# TCDM_06461 (Protein phosphatase 2C) in Trypanosoma cruzi

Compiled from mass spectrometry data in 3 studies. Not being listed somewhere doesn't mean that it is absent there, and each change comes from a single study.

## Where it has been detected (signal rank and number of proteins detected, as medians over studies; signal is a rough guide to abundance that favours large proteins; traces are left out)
- cultured cells [no. 510 of 3200 (3 studies, 430 to 1300)]

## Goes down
- Trypanosoma cruzi Sylvio X10 metacyclic trypomastigotes purified from culture vs Trypanosoma cruzi Sylvio X10 epimastigotes from axenic culture | metacyclic trypomastigotes vs epimastigotes | 5.5× (n=4)
- Trypanosoma cruzi Sylvio X10 amastigotes purified from infected H9-C2 cardiomyocyte cultures vs Trypanosoma cruzi Sylvio X10 epimastigotes from axenic culture | amastigotes vs epimastigotes | 18× (n=4)
- Trypanosoma cruzi Sylvio X10 cell culture-derived trypomastigotes from infected H9-C2 cardiomyocyte cultures vs Trypanosoma cruzi Sylvio X10 epimastigotes from axenic culture | cell-derived trypomastigotes vs epimastigotes | 4.2× (n=4)